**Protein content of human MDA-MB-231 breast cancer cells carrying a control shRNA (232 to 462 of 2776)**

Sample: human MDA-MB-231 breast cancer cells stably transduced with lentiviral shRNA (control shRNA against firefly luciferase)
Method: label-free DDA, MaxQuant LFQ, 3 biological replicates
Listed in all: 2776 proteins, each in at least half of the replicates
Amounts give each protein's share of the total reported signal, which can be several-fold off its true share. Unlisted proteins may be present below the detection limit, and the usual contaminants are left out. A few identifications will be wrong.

Heterogeneous nuclear ribonucleoprotein F (HNRNPF) [0.074%]
RNA-binding motif protein, X chromosome (RBMX) [0.074%]
Vinculin (VCL) [0.074%]
T-complex protein 1 subunit eta (CCT7) [0.073%]
Macrophage migration inhibitory factor (MIF) [0.073%]
Proliferation-associated protein 2G4 (PA2G4) [0.073%]
THO complex subunit 4 (ALYREF) [0.073%]
SERPINE1 mRNA-binding protein 1 (SERBP1) [0.072%]
Nucleoprotein TPR (TPR) [0.071%]
26S proteasome non-ATPase regulatory subunit 11 (PSMD11) [0.07%]
Polypyrimidine tract-binding protein 1 (PTBP1) [0.069%]
Vesicle-associated membrane protein-associated protein A (VAPA) [0.069%]
Endoplasmic reticulum resident protein 29 (ERP29) [0.068%]
Interleukin enhancer-binding factor 2 (ILF2) [0.068%]
C-1-tetrahydrofolate synthase, cytoplasmic (MTHFD1) [0.068%]
Small ribosomal subunit protein uS7 (RPS5) [0.068%]
Small ribosomal subunit protein eS21 (RPS21) [0.067%]
Histone-binding protein RBBP7 (RBBP7) [0.067%]
Ezrin (EZR) [0.067%]
Nicotinamide phosphoribosyltransferase (NAMPT) [0.066%]
Nuclear mitotic apparatus protein 1 (NUMA1) [0.065%]
Heat shock protein beta-1 (HSPB1) [0.065%]
Proliferating cell nuclear antigen (PCNA) [0.065%]
WD repeat-containing protein 1 (WDR1) [0.065%]
U5 small nuclear ribonucleoprotein 200 kDa helicase (SNRNP200) [0.065%]
Small ribosomal subunit protein uS11 (RPS14) [0.065%]
Large ribosomal subunit protein uL14 (RPL23) [0.064%]
Prohibitin-2 (PHB2) [0.064%]
Small ribosomal subunit protein eS6 (RPS6) [0.064%]
Thioredoxin-dependent peroxide reductase, mitochondrial (PRDX3) [0.064%]
DNA topoisomerase 1 (TOP1) [0.063%]
Splicing factor 3B subunit 1 (SF3B1) [0.063%]
Heterogeneous nuclear ribonucleoprotein D-like (HNRNPDL) [0.063%]
Small ribosomal subunit protein uS17 (RPS11) [0.062%]
Peroxiredoxin-2 (PRDX2) [0.061%]
Large ribosomal subunit protein eL36 (RPL36) [0.061%]
Plastin-3 (PLS3) [0.06%]
Pre-mRNA-processing-splicing factor 8 (PRPF8) [0.06%]
Large ribosomal subunit protein eL27 (RPL27) [0.06%]
Nuclear autoantigenic sperm protein (NASP) [0.06%]
Histone H1.0 (H1-0) [0.06%]
14-3-3 protein sigma (SFN) [0.06%]
Non-selective voltage-gated ion channel VDAC2 (VDAC2) [0.06%]
Staphylococcal nuclease domain-containing protein 1 (SND1) [0.06%]
Large ribosomal subunit protein uL15 (RPL27A) [0.06%]
Tissue factor (F3) [0.059%]
Poly(rC)-binding protein 1 (PCBP1) [0.059%]
Prothymosin alpha (PTMA) [0.059%]
Heat shock protein 105 kDa (HSPH1) [0.059%]
Adenosylhomocysteinase (AHCY) [0.058%]
Large ribosomal subunit protein uL24 (RPL26/RPL26L1) [0.058%]
LIM and SH3 domain protein 1 (LASP1) [0.058%]
Coatomer subunit beta (COPB1) [0.058%]
Tumor protein D54 (TPD52L2) [0.057%]
Stathmin (STMN1) [0.057%]
Reticulocalbin-1 (RCN1) [0.057%]
Extended synaptotagmin-1 (ESYT1) [0.057%]
Microtubule-associated protein 1B (MAP1B) [0.056%]
EH domain-containing protein 1 (EHD1) [0.056%]
Aspartate--tRNA ligase, cytoplasmic (DARS1) [0.055%]
26S proteasome regulatory subunit 10B (PSMC6) [0.055%]
Large ribosomal subunit protein uL5 (RPL11) [0.055%]
Parkinson disease protein 7 (PARK7) [0.055%]
PDZ and LIM domain protein 5 (PDLIM5) [0.055%]
Ubiquitin-like modifier-activating enzyme 1 (UBA1) [0.054%]
Core histone macro-H2A.1 (MACROH2A1) [0.054%]
Rho GDP-dissociation inhibitor 1 (ARHGDIA) [0.054%]
Heterogeneous nuclear ribonucleoprotein Q (SYNCRIP) [0.054%]
Y-box-binding protein 1 (YBX1) [0.054%]
KH domain-containing, RNA-binding, signal transduction-associated protein 1 (KHDRBS1) [0.053%]
Glucose-6-phosphate isomerase (GPI) [0.053%]
Acidic leucine-rich nuclear phosphoprotein 32 family member B (ANP32B) [0.053%]
26S proteasome regulatory subunit 4 (PSMC1) [0.053%]
Dolichyl-diphosphooligosaccharide--protein glycosyltransferase subunit 1 (RPN1) [0.052%]
Bifunctional phosphoribosylaminoimidazole carboxylase/phosphoribosylaminoimidazole succinocarboxamide synthetase (PAICS) [0.052%]
116 kDa U5 small nuclear ribonucleoprotein component (EFTUD2) [0.052%]
Ubiquitin-conjugating enzyme E2 N (UBE2N/UBE2NL) [0.052%]
Myb-binding protein 1A (MYBBP1A) [0.052%]
Acetyl-CoA acetyltransferase, mitochondrial (ACAT1) [0.052%]
Serine/arginine-rich splicing factor 7 (SRSF7) [0.052%]
Lupus La protein (SSB) [0.052%]
Aldehyde dehydrogenase, mitochondrial (ALDH2) [0.052%]
Calpain-2 catalytic subunit (CAPN2) [0.052%]
DNA replication licensing factor MCM3 (MCM3) [0.052%]
High mobility group protein HMG-I/HMG-Y (HMGA1) [0.051%]
Serine/threonine-protein phosphatase PP1-gamma catalytic subunit (PPP1CC) [0.051%]
Serine/arginine-rich splicing factor 2 (SRSF2) [0.051%]
Ras-related protein Rab-1A (RAB1A) [0.051%]
Bifunctional glutamate/proline--tRNA ligase (EPRS1) [0.051%]
26S proteasome regulatory subunit 7 (PSMC2) [0.051%]
14-3-3 protein beta/alpha (YWHAB) [0.05%]
U1 small nuclear ribonucleoprotein 70 kDa (SNRNP70) [0.05%]
Threonine--tRNA ligase 1, cytoplasmic (TARS1) [0.05%]
Splicing factor 3A subunit 1 (SF3A1) [0.049%]
Small ribosomal subunit protein eS28 (RPS28) [0.049%]
Actin-related protein 3 (ACTR3) [0.049%]
Transferrin receptor protein 1 (TFRC) [0.049%]
Valine--tRNA ligase (VARS1) [0.049%]
Unconventional myosin-Ic (MYO1C) [0.048%]
Caveolae-associated protein 2 (CAVIN2) [0.048%]
Small ribosomal subunit protein uS9 (RPS16) [0.048%]
Large ribosomal subunit protein eL15 (RPL15) [0.048%]
Eukaryotic translation initiation factor 3 subunit B (EIF3B) [0.048%]
Large ribosomal subunit protein eL18 (RPL18) [0.048%]
Large ribosomal subunit protein uL13 (RPL13A) [0.048%]
ATP-dependent 6-phosphofructokinase, platelet type (PFKP) [0.048%]
Proteasome subunit alpha type-1 (PSMA1) [0.048%]
DNA topoisomerase 2-alpha (TOP2A) [0.048%]
Large ribosomal subunit protein P1 (RPLP1) [0.047%]
Vesicle-trafficking protein SEC22b (SEC22B) [0.047%]
Ras GTPase-activating protein-binding protein 1 (G3BP1) [0.047%]
rRNA 2'-O-methyltransferase fibrillarin (FBL) [0.047%]
Coronin-1C (CORO1C) [0.047%]
RNA-binding protein 14 (RBM14) [0.047%]
Ras-related C3 botulinum toxin substrate 1 (RAC1/RAC3) [0.046%]
Ribonuclease inhibitor (RNH1) [0.046%]
Eukaryotic translation initiation factor 3 subunit C (EIF3C/EIF3CL) [0.046%]
Large ribosomal subunit protein eL24 (RPL24) [0.046%]
Large ribosomal subunit protein uL2 (RPL8) [0.046%]
14-3-3 protein theta (YWHAQ) [0.046%]
Ras-related protein Rab-7a (RAB7A) [0.046%]
Tubulin beta-8 chain (TUBB8) [0.045%]
FACT complex subunit SSRP1 (SSRP1) [0.045%]
Programmed cell death 6-interacting protein (PDCD6IP) [0.045%]
Solute carrier family 2, facilitated glucose transporter member 1 (SLC2A1) [0.045%]
Microtubule-associated protein RP/EB family member 1 (MAPRE1) [0.045%]
Eukaryotic initiation factor 4A-III (EIF4A3) [0.044%]
Proteasome subunit alpha type-5 (PSMA5) [0.044%]
Macrophage-capping protein (CAPG) [0.044%]
Small ribosomal subunit protein eS10 (RPS10/RPS10P5) [0.043%]
Perilipin-3 (PLIN3) [0.043%]
Proteasome subunit alpha type-7 (PSMA7) [0.043%]
Very long-chain specific acyl-CoA dehydrogenase, mitochondrial (ACADVL) [0.043%]
NADH-cytochrome b5 reductase 3 (CYB5R3) [0.043%]
Dihydropyrimidinase-related protein 2 (DPYSL2) [0.043%]
Large ribosomal subunit protein uL16 (RPL10) [0.043%]
Eukaryotic translation initiation factor 2 subunit 1 (EIF2S1) [0.042%]
Scaffold attachment factor B1 (SAFB) [0.042%]
Nucleolar protein 58 (NOP58) [0.042%]
Hexokinase-2 (HK2) [0.042%]
Copine-1 (CPNE1) [0.042%]
Large ribosomal subunit protein uL6 (RPL9) [0.042%]
Large ribosomal subunit protein eL31 (RPL31) [0.042%]
LIM domain and actin-binding protein 1 (LIMA1) [0.041%]
Small ribosomal subunit protein eS27 (RPS27) [0.041%]
Enhancer of rudimentary homolog (ERH) [0.041%]
Glutathione S-transferase omega-1 (GSTO1) [0.041%]
FACT complex subunit SPT16 (SUPT16H) [0.041%]
Cell division control protein 42 homolog (CDC42) [0.041%]
ATP-dependent RNA helicase DDX3X (DDX3X) [0.041%]
Heterogeneous nuclear ribonucleoprotein A0 (HNRNPA0) [0.041%]
Small nuclear ribonucleoprotein Sm D2 (SNRPD2) [0.04%]
Heterogeneous nuclear ribonucleoprotein U-like protein 1 (HNRNPUL1) [0.04%]
Trifunctional enzyme subunit alpha, mitochondrial (HADHA) [0.04%]
Epidermal growth factor receptor (EGFR) [0.04%]
26S proteasome regulatory subunit 6A (PSMC3) [0.04%]
Small ribosomal subunit protein eS7 (RPS7) [0.04%]
Bifunctional purine biosynthesis protein ATIC (ATIC) [0.04%]
Serine/arginine-rich splicing factor 9 (SRSF9) [0.04%]
Large ribosomal subunit protein eL14 (RPL14) [0.04%]
Brain acid soluble protein 1 (BASP1) [0.04%]
Calpain small subunit 1 (CAPNS1) [0.039%]
Succinate dehydrogenase [ubiquinone] flavoprotein subunit, mitochondrial (SDHA) [0.039%]
Small ribosomal subunit protein eS26 (RPS26/RPS26P11) [0.039%]
Desmoplakin (DSP) [0.039%]
Prostaglandin E synthase 3 (PTGES3) [0.039%]
Activated RNA polymerase II transcriptional coactivator p15 (SUB1) [0.039%]
Hexokinase-1 (HK1) [0.039%]
DNA replication licensing factor MCM4 (MCM4) [0.039%]
Proteasome subunit beta type-1 (PSMB1) [0.039%]
Eukaryotic translation initiation factor 3 subunit L (EIF3L) [0.039%]
Atlastin-3 (ATL3) [0.039%]
Chromodomain-helicase-DNA-binding protein 4 (CHD4) [0.038%]
High mobility group protein B2 (HMGB2) [0.038%]
Putative RNA-binding protein Luc7-like 2 (LUC7L2) [0.038%]
Small ribosomal subunit protein eS17 (RPS17) [0.038%]
Heterogeneous nuclear ribonucleoprotein A/B (HNRNPAB) [0.038%]
Dynamin-like GTPase OPA1, mitochondrial (OPA1) [0.038%]
Citrate synthase, mitochondrial (CS) [0.038%]
Lactoylglutathione lyase (GLO1) [0.038%]
Basigin (BSG) [0.038%]
Paraspeckle component 1 (PSPC1) [0.038%]
Thyroid hormone receptor-associated protein 3 (THRAP3) [0.038%]
Small nuclear ribonucleoprotein Sm D3 (SNRPD3) [0.037%]
Nucleolar protein 56 (NOP56) [0.037%]
Trifunctional enzyme subunit beta, mitochondrial (HADHB) [0.037%]
Splicing factor U2AF 65 kDa subunit (U2AF2) [0.037%]
Arginine--tRNA ligase, cytoplasmic (RARS1) [0.037%]
Dihydrolipoyl dehydrogenase, mitochondrial (DLD) [0.037%]
Probable ATP-dependent RNA helicase DDX17 (DDX17) [0.037%]
6-phosphogluconate dehydrogenase, decarboxylating (PGD) [0.037%]
Mitochondrial import receptor subunit TOM70 (TOMM70) [0.037%]
Splicing factor 3B subunit 3 (SF3B3) [0.037%]
Large ribosomal subunit protein eL34 (RPL34) [0.037%]
Nascent polypeptide-associated complex subunit alpha (NACA) [0.037%]
Nuclear migration protein nudC (NUDC) [0.036%]
Cysteine and glycine-rich protein 1 (CSRP1) [0.036%]
Hsp90 co-chaperone Cdc37 (CDC37) [0.036%]
Calcyclin-binding protein (CACYBP) [0.036%]
Eukaryotic translation initiation factor 2 subunit 2 (EIF2S2) [0.036%]
Integrin alpha-3 (ITGA3) [0.036%]
Myosin-10 (MYH10) [0.036%]
Hepatoma-derived growth factor (HDGF) [0.036%]
ELAV-like protein 1 (ELAVL1) [0.036%]
DNA (cytosine-5)-methyltransferase 1 (DNMT1) [0.035%]
Ran GTPase-activating protein 1 (RANGAP1) [0.035%]
Signal recognition particle 14 kDa protein (SRP14) [0.035%]
UV excision repair protein RAD23 homolog B (RAD23B) [0.035%]
Structural maintenance of chromosomes protein 3 (SMC3) [0.035%]
DNA repair nuclease/redox regulator APEX1 (APEX1) [0.035%]
Coatomer subunit delta (ARCN1) [0.034%]
Mitochondrial import inner membrane translocase subunit TIM44 (TIMM44) [0.034%]
Cytochrome c oxidase subunit 4 isoform 1, mitochondrial (COX4I1) [0.034%]
Ras-related protein Rab-11B (RAB11B/RAB11A) [0.034%]
Neutral cholesterol ester hydrolase 1 (NCEH1) [0.034%]
DNA replication licensing factor MCM6 (MCM6) [0.034%]
26S proteasome non-ATPase regulatory subunit 1 (PSMD1) [0.034%]
Importin subunit alpha-1 (KPNA2) [0.034%]
Large ribosomal subunit protein eL21 (RPL21) [0.034%]
Probable ATP-dependent RNA helicase DDX46 (DDX46) [0.034%]
Cytochrome b-c1 complex subunit 1, mitochondrial (UQCRC1) [0.034%]
AP-2 complex subunit beta (AP2B1) [0.034%]
Coatomer subunit alpha (COPA) [0.034%]
Serine/arginine repetitive matrix protein 2 (SRRM2) [0.034%]
B-cell receptor-associated protein 31 (BCAP31) [0.033%]
40S ribosomal protein S15a (RPS15A) [0.033%]
Glycogen phosphorylase, brain form (PYGB) [0.033%]
DNA replication licensing factor MCM5 (MCM5) [0.033%]
Serine/arginine-rich splicing factor 5 (SRSF5) [0.033%]
Eukaryotic translation initiation factor 3 subunit F (EIF3F) [0.033%]
Thrombospondin-1 (THBS1) [0.033%]